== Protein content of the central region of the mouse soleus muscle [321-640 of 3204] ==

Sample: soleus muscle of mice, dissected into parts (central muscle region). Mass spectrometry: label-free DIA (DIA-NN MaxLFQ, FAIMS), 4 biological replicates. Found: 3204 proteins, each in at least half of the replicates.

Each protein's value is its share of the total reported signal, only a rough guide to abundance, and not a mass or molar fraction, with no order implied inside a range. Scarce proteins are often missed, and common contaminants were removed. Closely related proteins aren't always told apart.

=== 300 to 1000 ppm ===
Aamdc (Mth938 domain-containing protein) [Q8R0P4]; Anxa2 (Annexin A2) [P07356]; Apool (MICOS complex subunit Mic27) [Q78IK4]; Bin1 (Myc box-dependent-interacting protein 1) [O08539]; Ca2 (Carbonic anhydrase 2) [P00920]; Calr (Calreticulin) [P14211]; Capza2 (F-actin-capping protein subunit alpha-2) [P47754]; Cavin2 (Caveolae-associated protein 2) [Q63918]; Cltb (Clathrin light chain B) [Q6IRU5]; Dmd (Dystrophin) [P11531]; Ech1 (Delta(3,5)-Delta(2,4)-dienoyl-CoA isomerase, mitochondrial) [O35459]; Fth1 (Ferritin heavy chain) [P09528]; Gbe1 (1,4-alpha-glucan-branching enzyme) [Q9D6Y9]; Glrx3 (Glutaredoxin-3) [Q9CQM9]; Hsd17b10 (3-hydroxyacyl-CoA dehydrogenase type-2) [O08756]; Jsrp1 (Junctional sarcoplasmic reticulum protein 1) [Q3MI48]; Lama2 (Laminin subunit alpha-2) [Q60675]; Lmod3 (Leiomodin-3) [E9QA62]; Lypla1 (Acyl-protein thioesterase 1) [P97823]; Ncl (Nucleolin) [P09405]; Ndufa3 (NADH dehydrogenase [ubiquinone] 1 alpha subcomplex subunit 3) [Q9CQ91]; Ndufs2 (NADH dehydrogenase [ubiquinone] iron-sulfur protein 2, mitochondrial) [Q91WD5]; Nit2 (Omega-amidase NIT2) [Q9JHW2]; Nrap (Nebulin-related-anchoring protein) [Q80XB4]; Pcmt1 (Protein-L-isoaspartate(D-aspartate) O-methyltransferase) [P23506]; Pgls (6-phosphogluconolactonase) [Q9CQ60].
Phpt1 (14 kDa phosphohistidine phosphatase) [Q9DAK9]; Pura (Transcriptional activator protein Pur-alpha) [P42669]; Rpl17 (Large ribosomal subunit protein uL22) [Q9CPR4]; Rpl30 (Large ribosomal subunit protein eL30) [P62889]; Rps3 (Small ribosomal subunit protein uS3) [P62908]; Scp2 (Sterol carrier protein 2) [P32020]; Slc25a11 (Mitochondrial 2-oxoglutarate/malate carrier protein) [Q9CR62]; Uba1 (Ubiquitin-like modifier-activating enzyme 1) [Q02053]; Ube2n (Ubiquitin-conjugating enzyme E2 N) [P61089]; Vapa (Vesicle-associated membrane protein-associated protein A) [Q9WV55].

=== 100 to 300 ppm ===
Acad8 (Isobutyryl-CoA dehydrogenase, mitochondrial) [Q9D7B6]; Acads (Short-chain specific acyl-CoA dehydrogenase, mitochondrial) [Q07417]; Acadsb (Short/branched chain specific acyl-CoA dehydrogenase, mitochondrial) [Q9DBL1]; Acot13 (Acyl-coenzyme A thioesterase 13) [Q9CQR4]; Acot2 (Acyl-coenzyme A thioesterase 2, mitochondrial) [Q9QYR9]; Acot9 (Acyl-coenzyme A thioesterase 9, mitochondrial) [Q9R0X4]; Acp1 (Low molecular weight phosphotyrosine protein phosphatase) [Q9D358]; Actg2 (Actin, gamma-enteric smooth muscle) [P63268]; Actn1 (Alpha-actinin-1) [Q7TPR4]; Actr1b (Beta-centractin) [Q8R5C5]; Acyp2 (Acylphosphatase-2) [P56375]; Adh1 (Alcohol dehydrogenase 1) [P00329]; Adk (Adenosine kinase) [P55264]; Adprhl1 (Inactive ADP-ribosyltransferase ARH2) [Q8BGK2]; Adsl (Adenylosuccinate lyase) [P54822]; Ahcy (Adenosylhomocysteinase) [P50247]; Aifm1 (Apoptosis-inducing factor 1, mitochondrial) [Q9Z0X1]; Ak2 (Adenylate kinase 2, mitochondrial) [Q9WTP6]; Ak3 (GTP:AMP phosphotransferase AK3, mitochondrial) [Q9WTP7]; Angptl2 (Angiopoietin-related protein 2) [Q9R045]; Anp32a (Acidic leucine-rich nuclear phosphoprotein 32 family member A) [O35381]; Anxa5 (Annexin A5) [P48036]; Arhgdia (Rho GDP-dissociation inhibitor 1) [Q99PT1]; Arl6ip5 (PRA1 family protein 3) [Q8R5J9]; Arl8b (ADP-ribosylation factor-like protein 8B) [Q9CQW2]; Aspn (Asporin) [Q99MQ4]; Asrgl1 (Isoaspartyl peptidase/L-asparaginase) [Q8C0M9]; Atp1a1 (Sodium/potassium-transporting ATPase subunit alpha-1) [Q8VDN2]; Atp4a (Potassium-transporting ATPase alpha chain 1) [Q64436].
Atp5mk (ATP synthase F(0) complex subunit k, mitochondrial) [Q78IK2]; Auh (Methylglutaconyl-CoA hydratase, mitochondrial) [Q9JLZ3]; Bag3 (BAG family molecular chaperone regulator 3) [Q9JLV1]; Bcat2 (Branched-chain-amino-acid aminotransferase, mitochondrial) [O35855]; Bdh1 (D-beta-hydroxybutyrate dehydrogenase, mitochondrial) [Q80XN0]; Bgn (Biglycan) [P28653]; Bola2 (BolA-like protein 2) [Q8BGS2]; Btf3 (Transcription factor BTF3) [Q64152]; Cacna2d1 (Voltage-dependent calcium channel subunit alpha-2/delta-1) [O08532]; Cacnb1 (Voltage-dependent L-type calcium channel subunit beta-1) [Q8R3Z5]; Calm1/Calm2/Calm3 (Calmodulin-1) [P0DP26]; Camk2d (Calcium/calmodulin-dependent protein kinase type II subunit delta) [Q6PHZ2]; Canx (Calnexin) [P35564]; Cap2 (Adenylyl cyclase-associated protein 2) [Q9CYT6]; Capn3 (Calpain-3) [Q64691]; Cat (Catalase) [P24270]; Cavin4 (Caveolae-associated protein 4) [A2AMM0]; Cbr1 (Carbonyl reductase [NADPH] 1) [P48758]; Cct8 (T-complex protein 1 subunit theta) [P42932]; Cdc37 (Hsp90 co-chaperone Cdc37) [Q61081]; Cdc42 (Cell division control protein 42 homolog) [P60766]; Cdh13 (Cadherin-13) [Q9WTR5]; Chchd3 (MICOS complex subunit Mic19) [Q9CRB9]; Chd2 (Chromodomain-helicase-DNA-binding protein 2) [E9PZM4]; Clip1 (CAP-Gly domain-containing linker protein 1) [Q922J3]; Cmc2 (COX assembly mitochondrial protein 2 homolog) [Q8K199]; Cmya5 (Cardiomyopathy-associated protein 5) [Q70KF4]; Col12a1 (Collagen alpha-1(XII) chain) [Q60847]; Col5a2 (Collagen alpha-2(V) chain) [Q3U962].
Coq9 (Ubiquinone biosynthesis protein COQ9, mitochondrial) [Q8K1Z0]; Cox6b1 (Cytochrome c oxidase subunit 6B1) [P56391]; Cox7c (Cytochrome c oxidase subunit 7C, mitochondrial) [P17665]; Cpt1b (Carnitine O-palmitoyltransferase 1, muscle isoform) [Q924X2]; Cpt2 (Carnitine O-palmitoyltransferase 2, mitochondrial) [P52825]; Crip1 (Cysteine-rich protein 1) [P63254]; Crip2 (Cysteine-rich protein 2) [Q9DCT8]; Cryz (Quinone oxidoreductase) [P47199]; Cttn (Src substrate cortactin) [Q60598]; Cyb5r1 (NADH-cytochrome b5 reductase 1) [Q9DB73]; Cyb5r3 (NADH-cytochrome b5 reductase 3) [Q9DCN2]; Dag1 (Dystroglycan 1) [Q62165]; Dbt (Lipoamide acyltransferase component of branched-chain alpha-keto acid dehydrogenase complex, mitochondrial) [P53395]; Dctn2 (Dynactin subunit 2) [Q99KJ8]; Ddb1 (DNA damage-binding protein 1) [Q3U1J4]; Ddt (D-dopachrome decarboxylase) [O35215]; Dnttip2 (Deoxynucleotidyltransferase terminal-interacting protein 2) [Q8R2M2]; Dpysl2 (Dihydropyrimidinase-related protein 2) [O08553]; Dync1h1 (Cytoplasmic dynein 1 heavy chain 1) [Q9JHU4]; Dynlrb1 (Dynein light chain roadblock-type 1) [P62627]; Eci2 (Enoyl-CoA delta isomerase 2) [Q9WUR2]; Eef1a1 (Elongation factor 1-alpha 1) [P10126]; Eef1d (Elongation factor 1-delta) [P57776]; Eef1g (Elongation factor 1-gamma) [Q9D8N0]; Ehd4 (EH domain-containing protein 4) [Q9EQP2]; Eif2s2 (Eukaryotic translation initiation factor 2 subunit 2) [Q99L45]; Eif3a (Eukaryotic translation initiation factor 3 subunit A) [P23116]; Eif3j1/Eif3j2 (Eukaryotic translation initiation factor 3 subunit J-A) [Q3UGC7]; Eif4b (Eukaryotic translation initiation factor 4B) [Q8BGD9].
Eml2 (Echinoderm microtubule-associated protein-like 2) [Q7TNG5]; Ephx2 (Bifunctional epoxide hydrolase 2) [P34914]; Eprs1 (Bifunctional glutamate/proline--tRNA ligase) [Q8CGC7]; Exoc4 (Exocyst complex component 4) [O35382]; Fam210a (Protein FAM210A) [Q8BGY7]; Fhl3 (Four and a half LIM domains protein 3) [Q9R059]; Flna (Filamin-A) [Q8BTM8]; Fmod (Fibromodulin) [P50608]; Fus (RNA-binding protein FUS) [P56959]; Fxr1 (RNA-binding protein FXR1) [Q61584]; Gart (Trifunctional purine biosynthetic protein adenosine-3) [Q64737]; Gdi2 (Rab GDP dissociation inhibitor beta) [Q61598]; Glod4 (Glyoxalase domain-containing protein 4) [Q9CPV4]; Glud1 (Glutamate dehydrogenase 1, mitochondrial) [P26443]; Gpx3 (Glutathione peroxidase 3) [P46412]; Gsk3b (Glycogen synthase kinase-3 beta) [Q9WV60]; Gsn (Gelsolin) [P13020]; Gsr (Glutathione reductase, mitochondrial) [P47791]; Gstk1 (Glutathione S-transferase kappa 1) [Q9DCM2]; Gstm2 (Glutathione S-transferase Mu 2) [P15626]; Gstz1 (Maleylacetoacetate isomerase) [Q9WVL0]; Gys1 (Glycogen [starch] synthase, muscle) [Q9Z1E4]; Hacd1 (Very-long-chain (3R)-3-hydroxyacyl-CoA dehydratase 1) [Q9QY80]; Hagh (Hydroxyacylglutathione hydrolase, mitochondrial) [Q99KB8]; Hdgf (Hepatoma-derived growth factor) [P51859]; Hibch (3-hydroxyisobutyryl-CoA hydrolase, mitochondrial) [Q8QZS1]; Hnrnpk (Heterogeneous nuclear ribonucleoprotein K) [P61979]; Hnrnpl (Heterogeneous nuclear ribonucleoprotein L) [Q8R081]; Hnrnpu (Heterogeneous nuclear ribonucleoprotein U) [Q8VEK3].
Hp1bp3 (Heterochromatin protein 1-binding protein 3) [Q3TEA8]; Hsdl2 (Hydroxysteroid dehydrogenase-like protein 2) [Q2TPA8]; Hspa2 (Heat shock-related 70 kDa protein 2) [P17156]; Hspa4 (Heat shock 70 kDa protein 4) [Q61316]; Hspa5 (Endoplasmic reticulum chaperone BiP) [P20029]; Hspb2 (Heat shock protein beta-2) [Q99PR8]; Hspb7 (Heat shock protein beta-7) [P35385]; Hspb8 (Heat shock protein beta-8) [Q9JK92]; Igkc (Immunoglobulin kappa constant) [P01837]; Itpa (Inosine triphosphate pyrophosphatase) [Q9D892]; Jph1 (Junctophilin-1) [Q9ET80]; Jph2 (Junctophilin-2) [Q9ET78]; Klhl40 (Kelch-like protein 40) [Q9D783]; Kpna3 (Importin subunit alpha-4) [O35344]; Kpnb1 (Importin subunit beta-1) [P70168]; Lamc1 (Laminin subunit gamma-1) [P02468]; Lamtor1 (Ragulator complex protein LAMTOR1) [Q9CQ22]; Lap3 (Cytosol aminopeptidase) [Q9CPY7]; Lasp1 (LIM and SH3 domain protein 1) [Q61792]; Lmnb1 (Lamin-B1) [P14733]; Lmnb2 (Lamin-B2) [P21619]; Lnpk (Endoplasmic reticulum junction formation protein lunapark) [Q7TQ95]; Lrpprc (Leucine-rich PPR motif-containing protein, mitochondrial) [Q6PB66]; Map2k6 (Dual specificity mitogen-activated protein kinase kinase 6) [P70236]; Mapt (Microtubule-associated protein tau) [P10637]; Mavs (Mitochondrial antiviral-signaling protein) [Q8VCF0]; Mcee (Methylmalonyl-CoA epimerase, mitochondrial) [Q9D1I5]; Mtatp8 (ATP synthase F(0) complex subunit 8) [P03930]; Mthfd1 (C-1-tetrahydrofolate synthase, cytoplasmic) [Q922D8].
Mtpn (Myotrophin) [P62774]; Mvp (Major vault protein) [Q9EQK5]; Myh11 (Myosin-11) [O08638]; Myh6 (Myosin-6) [Q02566]; Myh9 (Myosin-9) [Q8VDD5]; Myl6 (Myosin light polypeptide 6) [Q60605]; Mylk2 (Myosin light chain kinase 2, skeletal/cardiac muscle) [Q8VCR8]; Mypn (Myopalladin) [Q5DTJ9]; Nampt (Nicotinamide phosphoribosyltransferase) [Q99KQ4]; Naxe (NAD(P)H-hydrate epimerase) [Q8K4Z3]; Ndufa9 (NADH dehydrogenase [ubiquinone] 1 alpha subcomplex subunit 9, mitochondrial) [Q9DC69]; Ndufb5 (NADH dehydrogenase [ubiquinone] 1 beta subcomplex subunit 5, mitochondrial) [Q9CQH3]; Ndufb8 (NADH dehydrogenase [ubiquinone] 1 beta subcomplex subunit 8, mitochondrial) [Q9D6J5]; Ndufs8 (NADH dehydrogenase [ubiquinone] iron-sulfur protein 8, mitochondrial) [Q8K3J1]; Ndufv1 (NADH dehydrogenase [ubiquinone] flavoprotein 1, mitochondrial) [Q91YT0]; Nexn (Nexilin) [Q7TPW1]; Nfasc (Neurofascin) [Q810U3]; Nme1 (Nucleoside diphosphate kinase A) [P15532]; Npepps (Puromycin-sensitive aminopeptidase) [Q11011]; Npm1 (Nucleophosmin) [Q61937]; Nqo1 (NAD(P)H dehydrogenase [quinone] 1) [Q64669]; Nt5c3a (Cytosolic 5'-nucleotidase 3A) [Q9D020]; Nucks1 (Nuclear ubiquitous casein and cyclin-dependent kinase substrate 1) [Q80XU3]; Opa1 (Dynamin-like GTPase OPA1, mitochondrial) [P58281]; Oplah (5-oxoprolinase) [Q8K010]; Pam16 (Mitochondrial import inner membrane translocase subunit TIM16) [Q9CQV1]; Pcbp1 (Poly(rC)-binding protein 1) [P60335]; Pdap1 (28 kDa heat- and acid-stable phosphoprotein) [Q3UHX2]; Pdia3 (Protein disulfide-isomerase A3) [P27773].
Pdk2 ([Pyruvate dehydrogenase (acetyl-transferring)] kinase isozyme 2, mitochondrial) [Q9JK42]; Pdlim3 (PDZ and LIM domain protein 3) [O70209]; Pfn1 (Profilin-1) [P62962]; Pgam1 (Phosphoglycerate mutase 1) [Q9DBJ1]; Pgd (6-phosphogluconate dehydrogenase, decarboxylating) [Q9DCD0]; Phb2 (Prohibitin-2) [O35129]; Pkia (cAMP-dependent protein kinase inhibitor alpha) [P63248]; Postn (Periostin) [Q62009]; Ppa1 (Inorganic pyrophosphatase) [Q9D819]; Ppib (Peptidyl-prolyl cis-trans isomerase B) [P24369]; Ppid (Peptidyl-prolyl cis-trans isomerase D) [Q9CR16]; Ppp1r3a (Protein phosphatase 1 regulatory subunit 3A) [Q99MR9]; Prkacb (cAMP-dependent protein kinase catalytic subunit beta) [P68181]; Prkar2a (cAMP-dependent protein kinase type II-alpha regulatory subunit) [P12367]; Prxl2a (Peroxiredoxin-like 2A) [Q9CYH2]; Psma1 (Proteasome subunit alpha type-1) [Q9R1P4]; Psma4 (Proteasome subunit alpha type-4) [Q9R1P0]; Psmc1 (26S proteasome regulatory subunit 4) [P62192]; Psmc3 (26S proteasome regulatory subunit 6A) [O88685]; Psmc5 (26S proteasome regulatory subunit 8) [P62196]; Psmd11 (26S proteasome non-ATPase regulatory subunit 11) [Q8BG32]; Psmd14 (26S proteasome non-ATPase regulatory subunit 14) [O35593]; Psmd4 (26S proteasome non-ATPase regulatory subunit 4) [O35226]; Psme1 (Proteasome activator complex subunit 1) [P97371]; Ptges3 (Prostaglandin E synthase 3) [Q9R0Q7]; Ptgr2 (Prostaglandin reductase 2) [Q8VDQ1]; Pzp (Pregnancy zone protein) [Q61838]; Rab11b (Ras-related protein Rab-11B) [P46638]; Rad23b (UV excision repair protein RAD23 homolog B) [P54728].
Rala (Ras-related protein Ral-A) [P63321]; Rap1b (Ras-related protein Rap-1b) [Q99JI6]; Reep5 (Receptor expression-enhancing protein 5) [Q60870]; Rmdn1 (Regulator of microtubule dynamics protein 1) [Q9DCV4]; Rpl10 (Large ribosomal subunit protein uL16) [Q6ZWV3]; Rpl15 (Large ribosomal subunit protein eL15) [Q9CZM2]; Rpl18a (Large ribosomal subunit protein eL20) [P62717]; Rpl19 (Large ribosomal subunit protein eL19) [P84099]; Rpl3 (Large ribosomal subunit protein uL3) [P27659]; Rpl34 (Large ribosomal subunit protein eL34) [Q9D1R9]; Rpl35a (Large ribosomal subunit protein eL33) [O55142]; Rpl36 (Large ribosomal subunit protein eL36) [P47964]; Rpl36a (Large ribosomal subunit protein eL42) [P83882]; Rpl37a (Large ribosomal subunit protein eL43) [P61514]; Rpl7 (Large ribosomal subunit protein uL30) [P14148]; Rps12 (Small ribosomal subunit protein eS12) [P63323]; Rps13 (Small ribosomal subunit protein uS15) [P62301]; Rps14 (Small ribosomal subunit protein uS11) [P62264]; Rps16 (Small ribosomal subunit protein uS9) [P14131]; Rps19 (Small ribosomal subunit protein eS19) [Q9CZX8]; Rps2 (Small ribosomal subunit protein uS5) [P25444]; Rps21 (Small ribosomal subunit protein eS21) [Q9CQR2]; Rps23 (Small ribosomal subunit protein uS12) [P62267]; Rps27l (Small ribosomal subunit protein eS27-like) [Q6ZWY3]; Rps4x (Small ribosomal subunit protein eS4) [P62702]; Rps9 (Small ribosomal subunit protein uS4) [Q6ZWN5]; Rtcb (RNA-splicing ligase RtcB homolog) [Q99LF4]; Ryr1 (Ryanodine receptor 1) [E9PZQ0]; S100a4 (Protein S100-A4) [P07091].
Sbk2 (Serine/threonine-protein kinase SBK2) [P0C5K1]; Serbp1 (SERPINE1 mRNA-binding protein 1) [Q9CY58]; Serpina1b (Alpha-1-antitrypsin 1-2) [P22599]; Serpina1e (Alpha-1-antitrypsin 1-5) [Q00898]; Serpinc1 (Antithrombin-III) [P32261]; Sgcd (Delta-sarcoglycan) [P82347]; Skp1 (S-phase kinase-associated protein 1) [Q9WTX5]; Slmap (Sarcolemmal membrane-associated protein) [Q3URD3]; Smtnl2 (Smoothelin-like protein 2) [Q8CI12]; Snta1 (Alpha-1-syntrophin) [Q61234]; Snx3 (Sorting nexin-3) [O70492]; Speg (Striated muscle-specific serine/threonine-protein kinase) [Q62407]; Sptan1 (Spectrin alpha chain, non-erythrocytic 1) [P16546]; Sptb (Spectrin beta chain, erythrocytic) [P15508]; Sptbn1 (Spectrin beta chain, non-erythrocytic 1) [Q62261]; Stac3 (SH3 and cysteine-rich domain-containing protein 3) [Q8BZ71]; Stim1 (Stromal interaction molecule 1) [P70302]; Stip1 (Stress-induced-phosphoprotein 1) [Q60864]; Syncrip (Heterogeneous nuclear ribonucleoprotein Q) [Q7TMK9]; Synpo2l (Synaptopodin 2-like protein) [Q8BWB1]; Tagln (Transgelin) [P37804]; Taldo1 (Transaldolase) [Q93092]; Tcap (Telethonin) [O70548]; Tfam (Transcription factor A, mitochondrial) [P40630]; Tgm2 (Protein-glutamine gamma-glutamyltransferase 2) [P21981]; Thbs4 (Thrombospondin-4) [Q9Z1T2]; Timm9 (Mitochondrial import inner membrane translocase subunit Tim9) [Q9WV98]; Tln1 (Talin-1) [P26039]; Tma7 (Translation machinery-associated protein 7) [Q8K003].
Tmem109 (Voltage-gated monoatomic cation channel TMEM109) [Q3UBX0]; Tppp3 (Tubulin polymerization-promoting protein family member 3) [Q9CRB6]; Tpt1 (Translationally-controlled tumor protein) [P63028]; Trdn (Triadin) [E9Q9K5]; Trim72 (Tripartite motif-containing protein 72) [Q1XH17]; Tuba4a (Tubulin alpha-4A chain) [P68368]; Txlnb (Beta-taxilin) [Q8VBT1]; Txn2 (Thioredoxin, mitochondrial) [P97493]; Txndc17 (Thioredoxin domain-containing protein 17) [Q9CQM5]; Ube2l3 (Ubiquitin-conjugating enzyme E2 L3) [P68037]; Ube2v1 (Ubiquitin-conjugating enzyme E2 variant 1) [Q9CZY3]; Ubxn2b (UBX domain-containing protein 2B) [Q0KL01]; Uqcrfs1 (Cytochrome b-c1 complex subunit Rieske, mitochondrial) [Q9CR68]; Usp14 (Ubiquitin carboxyl-terminal hydrolase 14) [Q9JMA1]; Usp5 (Ubiquitin carboxyl-terminal hydrolase 5) [P56399]; Vcl (Vinculin) [Q64727]; Vdac3 (Non-selective voltage-gated ion channel VDAC3) [Q60931]; Wars1 (Tryptophan--tRNA ligase, cytoplasmic) [P32921]; Xirp1 (Xin actin-binding repeat-containing protein 1) [O70373]; Ybx1 (Y-box-binding protein 1) [P62960]; Ybx3 (Y-box-binding protein 3) [Q9JKB3]; Ywhae (14-3-3 protein epsilon) [P62259]; Ywhah (14-3-3 protein eta) [P68510].